Title: Tmem268 Transmembrane protein 268 in Mus musculus

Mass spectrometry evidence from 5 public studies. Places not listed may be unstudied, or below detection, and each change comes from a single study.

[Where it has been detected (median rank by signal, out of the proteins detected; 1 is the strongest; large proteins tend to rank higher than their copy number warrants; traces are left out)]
- splenic red pulp macrophages  rank 3500 of 6400 (1 study)
- spinal cord macrophages  rank 4500 of 8400 (1 study)
- cultured microglia  rank 4200 of 7000 (1 study)
- BV-2 cells  rank 4700 of 8100 (1 study)
- microglia  rank 5300 of 8500 (2 studies, 4600 to 6000)

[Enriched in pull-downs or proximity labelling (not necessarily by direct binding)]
- LysoTag lysosome IP vs mock IP, VPS35 D620N — anti-HA pull-downs from immortalized mouse embryonic fibroblasts — quantified only in D620N lysosome IP (n=6)